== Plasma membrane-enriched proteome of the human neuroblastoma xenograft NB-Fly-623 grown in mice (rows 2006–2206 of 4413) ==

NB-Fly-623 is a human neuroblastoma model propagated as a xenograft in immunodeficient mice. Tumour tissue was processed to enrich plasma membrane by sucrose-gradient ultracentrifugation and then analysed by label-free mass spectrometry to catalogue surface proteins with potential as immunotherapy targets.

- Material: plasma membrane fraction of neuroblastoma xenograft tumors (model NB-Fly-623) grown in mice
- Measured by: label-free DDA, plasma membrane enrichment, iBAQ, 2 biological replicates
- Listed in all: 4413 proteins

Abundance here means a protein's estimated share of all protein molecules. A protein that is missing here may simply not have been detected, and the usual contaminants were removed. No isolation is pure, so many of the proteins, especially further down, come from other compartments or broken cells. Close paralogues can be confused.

- CKMT1A – Creatine kinase U-type, mitochondrial: 31 ppm, known location: mitochondrion
- GSTM3 – Glutathione S-transferase Mu 3: 31 ppm, known location: cytoplasm
- HS2ST1 – Heparan sulfate 2-O-sulfotransferase 1: 30 ppm, known location: Golgi
- PIGX – GPI alpha-1,4-mannosyltransferase I, stabilizing subunit: 30 ppm, known location: endoplasmic reticulum
- STAM – Signal transducing adapter molecule 1: 30 ppm, known location: cytoplasm and early endosome membrane
- ARPC5L – Actin-related protein 2/3 complex subunit 5-like protein: 30 ppm, known location: cytoplasm and cytoskeleton
- CBX3 – Chromobox protein homolog 3: 30 ppm, known location: nucleus
- SLC12A4 – Solute carrier family 12 member 4: 30 ppm, known location: cell membrane
- USP7 – Ubiquitin carboxyl-terminal hydrolase 7: 30 ppm, known location: nucleus and cytoplasm
- PTPRA – Receptor-type tyrosine-protein phosphatase alpha: 30 ppm, known location: cell membrane and cell junction
- CSNK1G3 – Casein kinase I isoform gamma-3: 30 ppm, known location: cytoplasm
- FUBP1 – Far upstream element-binding protein 1: 30 ppm, known location: nucleus
- SYN2 – Synapsin-2: 30 ppm, known location: synapse
- LHFPL2 – LHFPL tetraspan subfamily member 2 protein: 30 ppm, known location: membrane
- NIPSNAP1 – Protein NipSnap homolog 1: 30 ppm, known location: mitochondrion
- TMEM181 – Transmembrane protein 181: 30 ppm, known location: membrane
- NPDC1 – Neural proliferation differentiation and control protein 1: 30 ppm, known location: membrane
- RNASEH2A – Ribonuclease H2 subunit A: 30 ppm, known location: nucleus
- NDUFB6 – NADH dehydrogenase [ubiquinone] 1 beta subcomplex subunit 6: 30 ppm, known location: mitochondrion
- TOMM34 – Mitochondrial import receptor subunit TOM34: 30 ppm, known location: cytoplasm and mitochondrion
- EXTL2 – Exostosin-like 2: 30 ppm, known location: endoplasmic reticulum and secreted
- NDUFS6 – NADH dehydrogenase [ubiquinone] iron-sulfur protein 6, mitochondrial: 30 ppm, known location: mitochondrion
- GLRX5 – Glutaredoxin-related protein 5, mitochondrial: 29 ppm, known location: mitochondrion
- HDAC2 – Histone deacetylase 2: 29 ppm, known location: nucleus and cytoplasm
- DES – Desmin: 29 ppm, known location: cytoplasm and myofibril
- REEP1 – Receptor expression-enhancing protein 1: 29 ppm, known location: membrane and mitochondrion
- VPS26C – Vacuolar protein sorting-associated protein 26C: 29 ppm, known location: endosome
- KEAP1 – Kelch-like ECH-associated protein 1: 29 ppm, known location: cytoplasm and nucleus
- MYOF – Myoferlin: 29 ppm, known location: cell membrane and nucleus
- PSPC1 – Paraspeckle component 1: 29 ppm, known location: nucleus and nucleolus
- B4GALT4 – Beta-1,4-galactosyltransferase 4: 29 ppm, known location: Golgi and secreted
- PPP2R5E – Serine/threonine-protein phosphatase 2A 56 kDa regulatory subunit epsilon isoform: 29 ppm, known location: cytoplasm
- COPZ1 – Coatomer subunit zeta-1: 29 ppm, known location: cytoplasm and Golgi
- POGLUT2 – Protein O-glucosyltransferase 2: 29 ppm, known location: endoplasmic reticulum
- POFUT1 – GDP-fucose protein O-fucosyltransferase 1: 29 ppm, known location: endoplasmic reticulum
- TMEM9B – Transmembrane protein 9B: 29 ppm, known location: lysosome and early endosome membrane
- CIAO2B – Cytosolic iron-sulfur assembly component 2B: 29 ppm, known location: nucleus and cytoplasm
- MFN1 – Mitofusin-1: 29 ppm, known location: mitochondrion and cytoplasm
- CD276 – CD276 antigen: 29 ppm, known location: membrane
- LSM4 – U6 snRNA-associated Sm-like protein LSm4: 29 ppm, known location: nucleus
- ENOPH1 – Enolase-phosphatase E1: 29 ppm, known location: cytoplasm and nucleus
- TXNDC15 – Thioredoxin domain-containing protein 15: 28 ppm, known location: cell projection and cilium membrane
- EWSR1 – RNA-binding protein EWS: 28 ppm, known location: nucleus and cytoplasm
- IGSF21 – Immunoglobulin superfamily member 21: 28 ppm, known location: postsynaptic cell membrane
- CAVIN1 – Caveolae-associated protein 1: 28 ppm, known location: membrane and caveola
- CCDC88A – Girdin: 28 ppm, known location: cell membrane and cytoplasm
- PPIC – Peptidyl-prolyl cis-trans isomerase C: 28 ppm, known location: cytoplasm
- SPTB – Spectrin beta chain, erythrocytic: 28 ppm, known location: cytoplasm and cytoskeleton
- MSI2 – RNA-binding protein Musashi homolog 2: 28 ppm, known location: cytoplasm
- PDE6D – Retinal rod rhodopsin-sensitive cGMP 3',5'-cyclic phosphodiesterase subunit delta: 28 ppm, known location: cytoplasm and cytosol
- COX20 – Cytochrome c oxidase assembly protein COX20, mitochondrial: 28 ppm, known location: mitochondrion
- NRBP1 – Nuclear receptor-binding protein: 28 ppm, known location: cytoplasm and cell cortex
- ARMCX3 – Armadillo repeat-containing X-linked protein 3: 28 ppm, known location: mitochondrion and cytoplasm
- SLC29A4 – Equilibrative nucleoside transporter 4: 28 ppm, known location: cell membrane and apical cell membrane
- STXBP3 – Syntaxin-binding protein 3: 28 ppm, known location: cytoplasm and cytosol
- UBE2Z – Ubiquitin-conjugating enzyme E2 Z: 28 ppm, known location: cytoplasm and nucleus
- TMEM70 – Transmembrane protein 70, mitochondrial: 28 ppm, known location: mitochondrion
- SURF1 – Surfeit locus protein 1: 28 ppm, known location: mitochondrion
- VEGFA – Vascular endothelial growth factor A, long form: 28 ppm, known location: cytoplasm and nucleus
- VASN – Vasorin: 28 ppm, known location: membrane and secreted
- ABCD3 – ATP-binding cassette sub-family D member 3: 28 ppm, known location: peroxisome
- AIG1 – Androgen-induced gene 1 protein: 28 ppm, known location: cell membrane
- NDUFAF2 – NADH dehydrogenase [ubiquinone] 1 alpha subcomplex assembly factor 2: 28 ppm, known location: mitochondrion
- DYNC1LI1 – Cytoplasmic dynein 1 light intermediate chain 1: 28 ppm, known location: cytoplasm and chromosome
- EPHB2 – Ephrin type-B receptor 2: 28 ppm, known location: cell membrane and cell projection
- SOAT1 – Sterol O-acyltransferase 1: 28 ppm, known location: endoplasmic reticulum
- ABHD14B – Putative protein-lysine deacylase ABHD14B: 28 ppm, known location: cytoplasm and nucleus
- NDFIP1 – NEDD4 family-interacting protein 1: 28 ppm, known location: endosome membrane and Golgi
- GHDC – GH3 domain-containing protein: 28 ppm, known location: endoplasmic reticulum and nucleus
- SLC52A2/SLC52A1 – Solute carrier family 52, riboflavin transporter, member 2: 27 ppm, known location: cell membrane
- UBA3 – NEDD8-activating enzyme E1 catalytic subunit: 27 ppm
- TWF1 – Twinfilin-1: 27 ppm, known location: cytoplasm and cytoskeleton
- GPSM1 – G-protein-signaling modulator 1: 27 ppm, known location: cytoplasm and cytosol
- GNL1 – Guanine nucleotide-binding protein-like 1: 27 ppm
- SRP54 – Signal recognition particle subunit SRP54: 27 ppm, known location: nucleus and cytoplasm
- TRIM2 – Tripartite motif-containing protein 2: 27 ppm, known location: cytoplasm
- TMEM68 – DGAT1/2-independent enzyme synthesizing storage lipids: 27 ppm, known location: endoplasmic reticulum
- TBC1D15 – TBC1 domain family member 15: 27 ppm, known location: cytoplasm
- RAB33A – Ras-related protein Rab-33A: 27 ppm, known location: cell membrane
- DLD – Dihydrolipoyl dehydrogenase, mitochondrial: 27 ppm, known location: mitochondrion and nucleus
- IKBIP – Inhibitor of nuclear factor kappa-B kinase-interacting protein: 27 ppm, known location: endoplasmic reticulum
- SPTLC2 – Serine palmitoyltransferase 2: 27 ppm, known location: endoplasmic reticulum
- PRSS12 – Neurotrypsin: 27 ppm, known location: secreted
- UBA52/UBB/UBC – Ubiquitin-ribosomal protein eL40 fusion protein: 27 ppm, known location: cytoplasm and nucleus
- SCD – Stearoyl-CoA desaturase: 27 ppm, known location: endoplasmic reticulum
- RSL1D1 – Ribosomal L1 domain-containing protein 1: 27 ppm, known location: nucleus and nucleolus
- ALDH9A1 – 4-trimethylaminobutyraldehyde dehydrogenase: 27 ppm, known location: cytoplasm and cytosol
- PAM – Peptidyl-glycine alpha-amidating monooxygenase: 27 ppm, known location: cytoplasmic vesicle and secretory vesicle membrane
- UMAD1 – UBAP1-MVB12-associated (UMA)-domain containing protein 1: 27 ppm
- NTMT1 – N-terminal Xaa-Pro-Lys N-methyltransferase 1: 27 ppm, known location: nucleus
- AGFG1 – Arf-GAP domain and FG repeat-containing protein 1: 27 ppm, known location: nucleus and cytoplasmic vesicle
- DDX1 – ATP-dependent RNA helicase DDX1: 27 ppm, known location: nucleus and cytoplasm
- NUP35 – Nucleoporin NUP35: 27 ppm, known location: nucleus and nuclear pore complex
- RAB13 – Ras-related protein Rab-13: 26 ppm, known location: cell membrane and cytoplasmic vesicle membrane
- VPS25 – Vacuolar protein-sorting-associated protein 25: 26 ppm, known location: cytoplasm and endosome membrane
- DCTN5 – Dynactin subunit 5: 26 ppm, known location: cytoplasm and cytoskeleton
- SF3B6 – Splicing factor 3B subunit 6: 26 ppm, known location: nucleus
- NPTN – Neuroplastin: 26 ppm, known location: cell membrane and postsynaptic density
- POLR2H – DNA-directed RNA polymerases I, II, and III subunit RPABC3: 26 ppm, known location: nucleus and nucleolus
- SARNP – SAP domain-containing ribonucleoprotein: 26 ppm, known location: nucleus
- PGP – Glycerol-3-phosphate phosphatase: 26 ppm
- SAMM50 – Sorting and assembly machinery component 50 homolog: 26 ppm, known location: mitochondrion and cytoplasm
- TBCE – Tubulin-specific chaperone E: 26 ppm, known location: cytoplasm and cytoskeleton
- RNF121 – E3 ubiquitin ligase RNF121: 26 ppm, known location: endoplasmic reticulum
- SLC25A1 – Tricarboxylate transport protein, mitochondrial: 26 ppm, known location: mitochondrion
- TMEM237 – Transmembrane protein 237: 26 ppm, known location: membrane and cell projection
- DLGAP4 – Disks large-associated protein 4: 26 ppm, known location: membrane
- SSRP1 – FACT complex subunit SSRP1: 26 ppm, known location: nucleus and nucleolus
- CNTNAP2 – Contactin-associated protein-like 2: 26 ppm, known location: membrane and cell projection
- PDE10A – cAMP and cAMP-inhibited cGMP 3',5'-cyclic phosphodiesterase 10A: 26 ppm, known location: cytoplasm and cytosol
- SEPTIN8 – Septin-8: 26 ppm, known location: cytoplasm and cytoskeleton
- SPAG9 – C-Jun-amino-terminal kinase-interacting protein 4: 26 ppm, known location: cytoplasm and perinuclear region
- EIF4G2 – Eukaryotic translation initiation factor 4 gamma 2: 26 ppm
- NCAPG – Condensin complex subunit 3: 26 ppm, known location: nucleus and cytoplasm
- PICALM – Phosphatidylinositol-binding clathrin assembly protein: 26 ppm, known location: cell membrane and membrane
- ATXN7L3B – Ataxin-7-like protein 3B: 26 ppm, known location: cytoplasm
- CLIP3 – CAP-Gly domain-containing linker protein 3: 26 ppm, known location: cell membrane and cytoplasm
- TDRKH – Tudor and KH domain-containing protein: 26 ppm, known location: cytoplasm and mitochondrion
- UBTF – Nucleolar transcription factor 1: 25 ppm, known location: nucleus and nucleolus
- SRP68 – Signal recognition particle subunit SRP68: 25 ppm, known location: cytoplasm and nucleus
- UCK2 – Uridine-cytidine kinase 2: 25 ppm
- TMTC3 – Protein O-mannosyl-transferase TMTC3: 25 ppm, known location: membrane and endoplasmic reticulum
- SLC8A1 – Sodium/calcium exchanger 1: 25 ppm, known location: cell membrane
- CLCN5 – H(+)/Cl(-) exchange transporter 5: 25 ppm, known location: Golgi and endosome membrane
- METAP2 – Methionine aminopeptidase 2: 25 ppm, known location: cytoplasm
- CUL4B – Cullin-4B: 25 ppm, known location: cytoplasm and nucleus
- PCM1 – Pericentriolar material 1 protein: 25 ppm, known location: cytoplasm and cytoskeleton
- HLA-DRA/HLA-DQA2 – HLA class II histocompatibility antigen, DR alpha chain: 25 ppm, known location: cell membrane and endoplasmic reticulum
- SLC39A1 – Zinc transporter ZIP1: 25 ppm, known location: cell membrane and endoplasmic reticulum
- ADAM9 – Disintegrin and metalloproteinase domain-containing protein 9: 25 ppm, known location: cell membrane and secreted
- CHMP2B – Charged multivesicular body protein 2b: 25 ppm, known location: cytoplasm and cytosol
- JPT2 – Jupiter microtubule associated homolog 2: 25 ppm, known location: cytoplasm and nucleus
- PYCR1 – Pyrroline-5-carboxylate reductase 1, mitochondrial: 25 ppm, known location: mitochondrion
- EML4 – Echinoderm microtubule-associated protein-like 4: 25 ppm, known location: cytoplasm and cytoskeleton
- UBE2Q1 – Ubiquitin-conjugating enzyme E2 Q1: 25 ppm, known location: nucleus and cell projection
- CRTAP – Cartilage-associated protein: 25 ppm, known location: secreted and extracellular space
- SF3B5 – Splicing factor 3B subunit 5: 25 ppm, known location: nucleus
- CUL1 – Cullin-1: 25 ppm
- UBE2R2 – Ubiquitin-conjugating enzyme E2 R2: 25 ppm
- DDX17 – Probable ATP-dependent RNA helicase DDX17: 25 ppm, known location: nucleus and nucleolus
- CLCN3 – H(+)/Cl(-) exchange transporter 3: 25 ppm, known location: early endosome membrane and late endosome membrane
- MARVELD1 – MARVEL domain-containing protein 1: 25 ppm, known location: cell membrane and cytoplasm
- SNAP23 – Synaptosomal-associated protein 23: 25 ppm, known location: cell membrane and synapse
- RPE – Ribulose-phosphate 3-epimerase: 24 ppm
- TSPAN14 – Tetraspanin-14: 24 ppm, known location: cell membrane
- PLPBP – Pyridoxal phosphate homeostasis protein: 24 ppm
- STK24 – Serine/threonine-protein kinase 24: 24 ppm, known location: cytoplasm and nucleus
- PPP4C – Serine/threonine-protein phosphatase 4 catalytic subunit: 24 ppm, known location: cytoplasm and nucleus
- IFT46 – Intraflagellar transport protein 46 homolog: 24 ppm, known location: cytoplasm and cytoskeleton
- USP9X – Ubiquitin carboxyl-terminal hydrolase 9X: 24 ppm, known location: cytoplasm and cytosol
- PRPSAP1 – Phosphoribosyl pyrophosphate synthase-associated protein 1: 24 ppm
- MT-ND4 – NADH-ubiquinone oxidoreductase chain 4: 24 ppm, known location: mitochondrion
- GABRB3 – Gamma-aminobutyric acid receptor subunit beta-3: 24 ppm, known location: postsynaptic cell membrane and cell membrane
- TMEM263 – Transmembrane protein 263: 24 ppm, known location: membrane
- PPP5C – Serine/threonine-protein phosphatase 5: 24 ppm, known location: nucleus and cytoplasm
- SH3GLB1 – Endophilin-B1: 24 ppm, known location: cytoplasm and Golgi
- MIX23 – Protein MIX23: 24 ppm
- JMJD6 – Bifunctional arginine demethylase and lysyl-hydroxylase JMJD6: 24 ppm, known location: nucleus and nucleoplasm
- SLC20A2 – Sodium-dependent phosphate transporter 2: 24 ppm, known location: cell membrane and apical cell membrane
- CLN3 – Battenin: 24 ppm, known location: lysosome and late endosome
- FSD1 – Fibronectin type III and SPRY domain-containing protein 1: 24 ppm, known location: cytoplasm and cytoskeleton
- SLMAP – Sarcolemmal membrane-associated protein: 24 ppm, known location: cell membrane and sarcolemma
- EXOC7 – Exocyst complex component 7: 24 ppm, known location: cytoplasm and cytosol
- MBOAT7 – Membrane-bound acylglycerophosphatidylinositol O-acyltransferase MBOAT7: 24 ppm, known location: endoplasmic reticulum
- AKR7A2/AKR7L – Aflatoxin B1 aldehyde reductase member 2: 24 ppm, known location: mitochondrion and Golgi
- HTR3A – 5-hydroxytryptamine receptor 3A: 24 ppm, known location: postsynaptic cell membrane and cell membrane
- OSBP – Oxysterol-binding protein 1: 24 ppm, known location: cytoplasm and cytosol
- TMEM41B – Transmembrane protein 41B: 24 ppm, known location: endoplasmic reticulum and endomembrane system
- TATDN1 – Deoxyribonuclease TATDN1: 24 ppm, known location: nucleus
- KIF1A – Kinesin-like protein KIF1A: 23 ppm, known location: cytoplasm and cytoskeleton
- HDLBP – Vigilin: 23 ppm, known location: cytoplasm and nucleus
- NUCKS1 – Nuclear ubiquitous casein and cyclin-dependent kinase substrate 1: 23 ppm, known location: nucleus and chromosome
- SF3B4 – Splicing factor 3B subunit 4: 23 ppm, known location: nucleus
- NUP205 – Nuclear pore complex protein Nup205: 23 ppm, known location: nucleus and nuclear pore complex
- PIP4K2B – Phosphatidylinositol 5-phosphate 4-kinase type-2 beta: 23 ppm, known location: endoplasmic reticulum and cell membrane
- SYAP1 – Synapse-associated protein 1: 23 ppm, known location: cytoplasm and perinuclear region
- HPCAL4 – Hippocalcin-like protein 4: 23 ppm
- ARL10 – ADP-ribosylation factor-like protein 10: 23 ppm
- NMNAT2 – Nicotinamide/nicotinic acid mononucleotide adenylyltransferase 2: 23 ppm, known location: Golgi and cytoplasmic vesicle membrane
- KCT2 – Keratinocyte-associated transmembrane protein 2: 23 ppm, known location: membrane
- SCP2 – Sterol carrier protein 2: 23 ppm, known location: peroxisome and cytoplasm
- CAPN1 – Calpain-1 catalytic subunit: 23 ppm, known location: cytoplasm and cell membrane
- RUNDC3A – RUN domain-containing protein 3A: 23 ppm
- FAM120A – Constitutive coactivator of PPAR-gamma-like protein 1: 23 ppm, known location: cytoplasm and cell membrane
- CPLX2 – Complexin-2: 23 ppm, known location: cytoplasm and cytosol
- SLC39A9 – Zinc transporter ZIP9: 23 ppm, known location: Golgi and cell membrane
- FAM91A1 – Protein FAM91A1: 23 ppm, known location: Golgi and cytoplasmic vesicle
- GSDME – Gasdermin-E: 23 ppm, known location: cell membrane and cytoplasm
- PREP – Prolyl endopeptidase: 23 ppm, known location: cytoplasm
- DRAP1 – Dr1-associated corepressor: 23 ppm, known location: nucleus
- TSPAN5 – Tetraspanin-5: 23 ppm, known location: cell membrane
- VPS4A – Vacuolar protein sorting-associated protein 4A: 23 ppm, known location: late endosome membrane and midbody
- SLC39A7 – Zinc transporter SLC39A7: 23 ppm, known location: endoplasmic reticulum and Golgi
- UBA6 – Ubiquitin-like modifier-activating enzyme 6: 23 ppm
- KIAA1549 – UPF0606 protein KIAA1549: 23 ppm, known location: membrane and cell projection
- SLC29A3 – Equilibrative nucleoside transporter 3: 23 ppm, known location: lysosome and late endosome membrane
- NPTX2 – Neuronal pentraxin-2: 23 ppm, known location: secreted
- CHMP4A – Charged multivesicular body protein 4a: 23 ppm, known location: cytoplasmic vesicle membrane and late endosome membrane
- NUDT1 – Oxidized purine nucleoside triphosphate hydrolase: 23 ppm, known location: cytoplasm and cytosol
- LCP1 – Plastin-2: 23 ppm, known location: cytoplasm and cytoskeleton
- EIPR1 – EARP and GARP complex-interacting protein 1: 23 ppm, known location: Golgi